# Drosophila melanogaster Clic – Chloride intracellular channel Clic [Q9VY78]

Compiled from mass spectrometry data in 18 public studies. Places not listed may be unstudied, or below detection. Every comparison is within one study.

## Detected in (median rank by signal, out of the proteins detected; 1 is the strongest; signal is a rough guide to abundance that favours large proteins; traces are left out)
• S2R+ cells  no. 170 of 4200 (1 study)
• S2 cells (Drosophila melanogaster with Cricket paralysis virus)  no. 210 of 1400 (1 study)
• S2 cells  no. 210 of 1400 (1 study)
• midgut  no. 420 of 1400 (3 studies, 360 to 820)
• whole body  no. 860 of 3100 (3 studies, 620 to 1300)
• prepupa  no. 1400 of 6900 (1 study)
• head  no. 1200 of 4600 (4 studies, 610 to 1300)
• larva  no. 1400 of 5100 (2 studies, 1100 to 1700)
• testis  no. 1800 of 5700 (1 study)
• flight muscle  no. 1400 of 2200 (1 study)

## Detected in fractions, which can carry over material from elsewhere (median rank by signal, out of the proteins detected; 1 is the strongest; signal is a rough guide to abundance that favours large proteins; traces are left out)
• L2-4 cells, cytoplasm  no. 170 of 3300 (1 study)
• L2-4 cells, membranes  no. 240 of 3900 (1 study)
• L2-4 cells, soluble nuclear extract  no. 340 of 3800 (1 study)
• L2-4 cells, chromatin  no. 410 of 3400 (1 study)

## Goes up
• dissected guts of adult female Drosophila melanogaster; P. entomophila infection (16 h) vs uninfected: 1.7-fold (n=5)
• indirect flight muscles of adult Drosophila melanogaster; salm knockdown vs wild type: 2.2-fold (n=2)

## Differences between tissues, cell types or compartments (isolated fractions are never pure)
• Drosophila melanogaster; jump muscle vs flight muscle: 1.5-fold higher (n=2)